# Mus musculus Mier2 – Mesoderm induction early response protein 2

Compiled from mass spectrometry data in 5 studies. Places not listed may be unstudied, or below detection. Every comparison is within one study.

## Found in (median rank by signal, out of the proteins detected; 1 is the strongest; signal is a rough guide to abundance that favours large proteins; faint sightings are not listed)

• late 1-cell embryo  #3400 of 5200 (2 studies, 3200 to 3600)
• MII oocytes  #3400 of 5200 (2 studies, 3200 to 3600)

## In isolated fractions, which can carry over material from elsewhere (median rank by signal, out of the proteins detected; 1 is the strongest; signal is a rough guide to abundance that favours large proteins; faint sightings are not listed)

• gonadal white adipocytes, culture medium  #880 of 6900 (1 study)

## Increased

• Compound 27 Elovl1 inhibitor (5 days) vs vehicle, in cytoplasmic fraction of bone marrow cells from INR leukemic mice co-cultured with bone marrow endothelial cells: 1.5-fold (n=3)

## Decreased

• Compound 27 Elovl1 inhibitor (7 days) vs vehicle, in membrane fraction of bone marrow cells from INR leukemic mice co-cultured with bone marrow endothelial cells: quantified only in 7 d vehicle (n=3)
• medium from Atg7 knockout adipocytes vs medium from wild type adipocytes, both on high-fat diet, in medium conditioned for 24 h by gonadal white adipose tissue adipocytes from high-fat-diet-fed mice: 1.9-fold (n=4)
• late 2-cell embryo vs late 1-cell embryo, in mouse oocytes and preimplantation embryos: 4-fold (n=3)
• zygotene vs leptotene spermatocytes, in sorted male germ cells from mouse testis: 1.6-fold (n=3)